DNPEP (Aspartyl aminopeptidase), Homo sapiens [Q9ULA0] (entries 1 to 239 of 956)

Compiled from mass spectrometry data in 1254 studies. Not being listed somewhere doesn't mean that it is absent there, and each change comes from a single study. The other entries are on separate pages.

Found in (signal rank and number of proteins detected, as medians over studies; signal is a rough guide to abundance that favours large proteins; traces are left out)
brain organoids (Homo sapiens with Oropouche virus) — no. 290 of 5200 (1 study)
jejunal mucosa — no. 350 of 6400 (1 study)
naive T cells — no. 350 of 5400 (1 study)
patient-derived tumoroids — no. 390 of 6600 (1 study)
skin tumor — no. 490 of 6500 (1 study)
jejunal enterocytes — no. 480 of 6200 (1 study)
EGI-1 cells — no. 480 of 5800 (1 study)
SCaBER cells — no. 460 of 5400 (1 study)
sperm — no. 340 of 2600 (9 studies, middle half 280 to 520)
choroid plexus organoids — no. 550 of 6300 (1 study)
memory T cells — no. 530 of 5500 (1 study)
anterior lens capsule — no. 530 of 5500 (1 study)
MCF7 and T47D cells — no. 630 of 7400 (1 study)
pancreatic stroma — no. 570 of 5300 (1 study)
prostate tumor orthograft (Homo sapiens with Mus musculus) — no. 440 of 3000 (1 study)
articular chondrocytes — no. 710 of 7200 (1 study)
chronic lymphocytic leukemia cells — no. 520 of 3800 (3 studies, 440 to 630)
LS180 cells — no. 920 of 11000 (1 study)
adrenal gland — no. 710 of 6300 (3 studies, 610 to 1900)
dermis — no. 460 of 2500 (2 studies, 150 to 770)
naive B cells — no. 530 of 3300 (2 studies, 510 to 550)
midbrain organoids — no. 760 of 6300 (1 study)
liver metastasis — no. 810 of 7000 (1 study)
prostate cancer organoids — no. 820 of 7100 (1 study)
glomeruli — no. 620 of 3800 (2 studies, 460 to 780)
LPS141 cells — no. 820 of 6600 (1 study)
B cells — no. 550 of 2900 (3 studies, 150 to 1900)
HMy2.C1R cells — no. 900 of 7700 (1 study)
ovarian tumor — no. 880 of 7300 (3 studies, 850 to 2400)
prostate — no. 710 of 4700 (2 studies, 590 to 820)
intestinal epithelial cell monolayers — no. 770 of 5500 (1 study)
cultured adipocytes — no. 800 of 6000 (1 study)
U-87 MG cells — no. 890 of 7400 (3 studies, 510 to 1600)
dermal interstitial fluid — no. 380 of 1300 (1 study)
mature scar — no. 400 of 1400 (1 study)
conventional CD4+ T cells — no. 580 of 3000 (1 study)
LS1034 cells — no. 950 of 7900 (1 study)
transplanted colon organoids — no. 740 of 4700 (1 study)
BT-474 cells — no. 830 of 5800 (4 studies, 630 to 1300)
CD3+ T cells — no. 600 of 3100 (1 study)
LX-2 cells — no. 930 of 7300 (2 studies, 790 to 1100)
temporal artery — no. 710 of 4200 (1 study)
H4 cells — no. 800 of 5100 (1 study)
small intestine epithelium — no. 330 of 890 (1 study)
colorectal adenoma — no. 800 of 5200 (2 studies, 760 to 850)
liver — no. 770 of 4700 (20 studies, middle half 670 to 1300)
iPSC-derived retinal pigment epithelium — no. 980 of 7600 (1 study)
nasal mucosa — no. 730 of 4000 (1 study)
lung adenocarcinoma cells — no. 980 of 7100 (2 studies, 540 to 1400)
right atrium — no. 840 of 5200 (2 studies, 820 to 870)
MCF7 cells — no. 760 of 4200 (36 studies, middle half 590 to 970)
cartilage chondrocytes — no. 660 of 3100 (1 study)
Caco-2 cells — no. 820 of 4900 (6 studies, 530 to 3100)
breast tumor — no. 760 of 4100 (7 studies, 390 to 1100)
MEG-01 cells — no. 1000 of 7300 (2 studies, 950 to 1100)
metastatic pancreatic ductal adenocarcinoma tumor — no. 990 of 7000 (1 study)
lung alveoli — no. 490 of 1700 (1 study)
lung tumor — no. 820 of 4700 (5 studies, 740 to 1200)
HepAD38 cells — no. 810 of 4400 (1 study)
left atrium — no. 900 of 5300 (1 study)
NCM460 cells — no. 460 of 1300 (1 study)
colon mucosa — no. 760 of 3700 (4 studies, 680 to 1200)
JeKo-1 cells — no. 950 of 5500 (1 study)
left ventricle — no. 910 of 5000 (5 studies, 650 to 1400)
organotypic epidermis — no. 1100 of 6700 (1 study)
skin dermal-epidermal junction — no. 390 of 920 (1 study)
occipital artery — no. 840 of 4200 (1 study)
JHOC-5 cells — no. 1100 of 6900 (2 studies, 640 to 1500)
NCH82 cells — no. 660 of 2600 (1 study)
pancreatic islets — no. 900 of 4700 (3 studies, 700 to 1100)
iris — no. 690 of 2800 (1 study)
GAMG cells — no. 1100 of 7000 (2 studies)
A431 cells — no. 1200 of 7900 (3 studies, 1100 to 2100)
tear fluid — no. 680 of 2700 (6 studies, 600 to 1100)
primary hepatocytes — no. 920 of 4900 (3 studies, 700 to 950)
colon — no. 870 of 4400 (7 studies, 640 to 2400)
CD34+ hematopoietic stem/progenitor cells — no. 1100 of 7000 (1 study)
AMO-1 cells — no. 960 of 5300 (1 study)
OVCAR-3 cells — no. 1100 of 7300 (3 studies, 970 to 3300)
induced regulatory T cells — no. 780 of 3500 (1 study)
imBMEP-A cells — no. 790 of 3500 (1 study)
PANC-1 and stellate cell co-culture — no. 620 of 2200 (1 study)
spleen — no. 760 of 3200 (1 study)
OE33 cells — no. 910 of 4600 (2 studies, 850 to 960)
CD8+ T cells — no. 690 of 2600 (3 studies, 680 to 1400)
hepatocytes — no. 800 of 3500 (7 studies, 620 to 1200)
BLM cells — no. 1200 of 7700 (1 study)
HT-29 cells — no. 1100 of 7100 (6 studies, 800 to 2500)
ileum — no. 810 of 3500 (1 study)
AML blasts — no. 1000 of 5800 (2 studies, 660 to 1400)
upper respiratory tract swabs (Homo sapiens with Severe acute respiratory syndrome coronavirus 2) — no. 470 of 1200 (1 study)
NCI-H929 cells — no. 1300 of 8500 (1 study)
CD4+CCR6+ T cells — no. 970 of 5000 (1 study)
colorectal cancer organoids — no. 1100 of 6200 (3 studies, 940 to 1700)
jejunal enteroids — no. 1100 of 6700 (1 study)
regulatory T cells — no. 770 of 3100 (1 study)
colon submucosa/wall — no. 760 of 3000 (1 study)
intestine — no. 680 of 2400 (2 studies, 290 to 1100)
MD55A3 cells — no. 1200 of 7700 (1 study)
pancreatic tumor — no. 1000 of 5100 (4 studies, 860 to 1200)
2-cell embryo — no. 1100 of 6100 (1 study)
colon goblet cells — no. 1200 of 6800 (1 study)
1321N1 cells — no. 1500 of 11000 (1 study)
CD4+ T cells — no. 1200 of 7700 (3 studies, 620 to 3500)
epidermis — no. 700 of 2400 (2 studies, 310 to 1100)
liver endothelial cells — no. 1300 of 8400 (1 study)
kidney tubules — no. 1000 of 5000 (1 study)
pancreas — no. 860 of 3600 (6 studies, 770 to 950)
adipose tissue mast cells — no. 780 of 3000 (1 study)
Panc 10.05 cells — no. 1100 of 5500 (1 study)
liver spheroids — no. 1100 of 5900 (1 study)
lentoid bodies — no. 1400 of 8700 (1 study)
synovial membrane — no. 1200 of 7000 (1 study)
glomerulus — no. 630 of 1800 (4 studies, 500 to 930)
skull bone marrow — no. 960 of 4300 (1 study)
lung endothelial cells — no. 1400 of 8500 (1 study)
oral squamous cell carcinoma — no. 990 of 4600 (1 study)
KURAMOCHI cells — no. 1000 of 5100 (1 study)
kidney endothelial cells — no. 1400 of 8500 (1 study)
SW1463 cells — no. 1400 of 8600 (1 study)
RS4;11 cells — no. 1100 of 5800 (1 study)
colorectal tumor — no. 940 of 4000 (5 studies, 660 to 1600)
mammary gland — no. 460 of 950 (1 study)
MFM223 and MDA-MB-231 cells — no. 1200 of 6900 (1 study)
synovial fibroblasts — no. 1100 of 6000 (1 study)
SK-BR-3 cells — no. 1100 of 5600 (3 studies, 700 to 2800)
kidney tubulointerstitium — no. 1200 of 6800 (1 study)
skin mast cells — no. 820 of 2900 (1 study)
thyroid gland — no. 950 of 4000 (3 studies, 920 to 1200)
Caco-2 cells (Homo sapiens with Severe acute respiratory syndrome coronavirus 2) — no. 1100 of 5100 (4 studies, 840 to 1800)
H1299 cells — no. 1300 of 7300 (3 studies, 1100 to 1900)
intestinal organoid monolayers (Homo sapiens with microbial community) — no. 1200 of 6300 (1 study)
blood outgrowth endothelial cells — no. 1400 of 8300 (1 study)
cytotrophoblast progenitor cells — no. 830 of 2900 (1 study)
H441 cells — no. 1400 of 7700 (2 studies, 1000 to 1700)
SaOS-2 cells — no. 1300 of 7000 (1 study)
brain endothelial cells — no. 1400 of 8500 (1 study)
mature monocyte-derived dendritic cells (Homo sapiens with human herpesvirus 2) — no. 960 of 3800 (1 study)
retinal pigment epithelium — no. 1300 of 7100 (1 study)
MNT-1 cells — no. 1200 of 5800 (2 studies, 750 to 1600)
HUVEC-CS cells — no. 1200 of 5900 (1 study)
glioblastoma cells — no. 1300 of 6800 (4 studies, 1200 to 3000)
enteroids — no. 1200 of 6300 (1 study)
urinary bladder — no. 1100 of 4600 (1 study)
OPM-2 cells — no. 1400 of 8100 (1 study)
MM.1S cells — no. 1200 of 5600 (8 studies, middle half 920 to 1800)
exocrine pancreas — no. 1200 of 5800 (2 studies, 860 to 1600)
ileal surface epithelium — no. 520 of 1100 (1 study)
cardiac endothelial cells — no. 1500 of 8400 (1 study)
placenta barrier model — no. 1300 of 7000 (1 study)
BT40 cells — no. 1100 of 4600 (1 study)
red blood cells — no. 460 of 840 (3 studies, 390 to 520)
heart left ventricle — no. 1000 of 4300 (4 studies, 760 to 1600)
urothelial tumor cells — no. 980 of 3700 (1 study)
stem cell-derived cardiomyocyte aggregates — no. 1000 of 4000 (1 study)
HPAF-II cells — no. 840 of 2700 (3 studies, 790 to 1700)
subcutaneous adipose tissue — no. 900 of 3100 (4 studies, 430 to 1400)
NIH:OVCAR-3 cells — no. 1100 of 4900 (1 study)
PSN1 cells — no. 1500 of 8900 (1 study)
liver sinusoidal endothelial cells — no. 1300 of 6800 (1 study)
NCI-H2030 cells — no. 1200 of 5600 (2 studies, 1200 to 1300)
bile — no. 730 of 2000 (2 studies, 670 to 800)
LP-1 cells — no. 1500 of 8100 (1 study)
mature monocyte-derived dendritic cells — no. 1000 of 3800 (1 study)
pancreatic stellate cells — no. 1100 of 4200 (1 study)
HepG2 cells — no. 1300 of 6000 (20 studies, middle half 1000 to 1600)
NCI-H1975 cells — no. 1200 of 5500 (2 studies, 1200 to 1300)
peripheral blood leukocytes — no. 1100 of 4100 (1 study)
UPMD2 cells — no. 930 of 3200 (1 study)
melanoma — no. 1400 of 7300 (3 studies, 1000 to 1900)
visceral adipose tissue — no. 790 of 2300 (3 studies, 610 to 840)
thoracic aorta — no. 1400 of 6800 (1 study)
microglia — no. 1400 of 7200 (1 study)
VCaP cells — no. 1300 of 6300 (2 studies, 1200 to 1500)
skin organoid epidermis — no. 1400 of 7100 (1 study)
germinal vesicle oocytes — no. 1300 of 6000 (1 study)
iPSC-derived microglia — no. 1300 of 6500 (3 studies, 1300 to 3100)
skin — no. 990 of 3400 (9 studies, middle half 900 to 1200)
lung — no. 980 of 3400 (9 studies, middle half 610 to 1100)
MV4-11 cells — no. 1300 of 6300 (6 studies, 1000 to 2200)
OE19 cells — no. 960 of 3200 (1 study)
cholangiocytes — no. 1500 of 7500 (1 study)
olfactory mucosa — no. 980 of 3300 (1 study)
AsPC-1 cells — no. 1100 of 4000 (3 studies, 900 to 1300)
pericytes — no. 1400 of 6500 (1 study)
esophagus — no. 1000 of 3400 (5 studies, 580 to 1500)
hepatocyte-like cells — no. 980 of 3300 (1 study)
A-498 cells — no. 1300 of 5300 (2 studies, 1200 to 1300)
left atrial appendage — no. 800 of 2200 (1 study)
PC-3 cells — no. 1400 of 6600 (8 studies, middle half 1200 to 1500)
medulloblastoma — no. 1500 of 7700 (2 studies, 1400 to 1700)
bladder cancer cell lines — no. 1200 of 4900 (1 study)
mobilized peripheral blood CD34+ cells — no. 1600 of 8300 (1 study)
retina — no. 1100 of 4100 (2 studies, 1100 to 1200)
ACH-3P cells — no. 880 of 2600 (1 study)
honeycomb cyst airway — no. 1000 of 3500 (1 study)
RKO cells — no. 1300 of 5600 (8 studies, middle half 1100 to 1600)
tonsil — no. 1200 of 5000 (1 study)
heart — no. 1100 of 4200 (3 studies, 990 to 1200)
craniopharyngioma — no. 1100 of 3600 (1 study)
aortic valve — no. 1100 of 3800 (1 study)
oral squamous cell carcinoma tissue — no. 720 of 1700 (1 study)
KG-1 cells — no. 1400 of 6000 (1 study)
femoral artery — no. 1100 of 3600 (1 study)
alveoli — no. 660 of 1400 (1 study)
NALM-6 cells — no. 1600 of 8100 (1 study)
SNU-C5 cells (Homo sapiens with Escherichia coli) — no. 1700 of 9100 (1 study)
lymphoblastoid cells — no. 1100 of 3600 (2 studies, 990 to 1100)
urothelial tumoroids — no. 1100 of 3800 (1 study)
macrophages — no. 1100 of 3600 (2 studies, 660 to 1500)
SNU-387 cells — no. 1400 of 6300 (2 studies, 930 to 1900)
bronchial epithelial cells (Homo sapiens with Severe acute respiratory syndrome coronavirus 2) — no. 1300 of 5400 (1 study)
peripheral blood mononuclear cells — no. 1400 of 5900 (5 studies, 420 to 1800)
monocyte-derived dendritic cells — no. 830 of 2100 (1 study)
HL-60 cells — no. 1300 of 5400 (5 studies, 900 to 2500)
mitral valve — no. 980 of 3000 (1 study)
BT-20 cells — no. 1400 of 6000 (2 studies, 1100 to 1700)
leukemic stem/progenitor cells — no. 1600 of 7800 (1 study)
KG-1a cells — no. 1400 of 6000 (1 study)
U2OS cells — no. 1300 of 5200 (18 studies, middle half 1100 to 1800)
SNU-475 cells — no. 580 of 1000 (1 study)
SNU-C5 cells — no. 1600 of 8000 (1 study)
SK-MEL-147 cells — no. 1600 of 8000 (1 study)
ovary — no. 1100 of 3600 (2 studies, 870 to 1300)
T47D cells — no. 1400 of 5600 (5 studies, 1100 to 2500)
bronchial epithelial cells (Homo sapiens with Severe acute respiratory syndrome-related coronavirus) — no. 1300 of 5400 (1 study)
left ventricle myocardium — no. 960 of 2700 (2 studies, 910 to 1000)
interventricular septum — no. 1400 of 5400 (1 study)
cultured cancer cells — no. 1700 of 8300 (1 study)
kidney — no. 1000 of 3200 (7 studies, 840 to 1600)
lung airway cells — no. 710 of 1500 (1 study)
Hs 578T cells — no. 1400 of 5600 (2 studies, 820 to 2000)
vertebra — no. 1400 of 5700 (1 study)
RD cells — no. 1600 of 7700 (2 studies, 1300 to 2000)
DAOY cells — no. 1400 of 5900 (2 studies, 1300 to 1500)
HEL92.1.7 cells — no. 1400 of 5800 (1 study)
trigeminal ganglion — no. 900 of 2300 (1 study)
bile duct — no. 1300 of 4600 (1 study)
medulloblastoma tumor — no. 1700 of 8300 (1 study)